Title: LOC123058077 (Uncharacterized protein), Triticum aestivum

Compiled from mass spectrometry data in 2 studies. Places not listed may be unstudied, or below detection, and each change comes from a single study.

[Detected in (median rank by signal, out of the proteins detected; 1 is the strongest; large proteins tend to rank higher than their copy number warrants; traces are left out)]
  wheat flour [no. 180 of 1900 (1 study)]
  sourdough (microbial community with Triticum aestivum) [no. 310 of 2500 (1 study)]
  yeast bread (Triticum aestivum with Saccharomyces cerevisiae) [no. 240 of 1400 (1 study)]
  sourdough bread (microbial community with Triticum aestivum) [no. 310 of 1800 (1 study)]
  leaf [no. 92 of 140 (1 study)]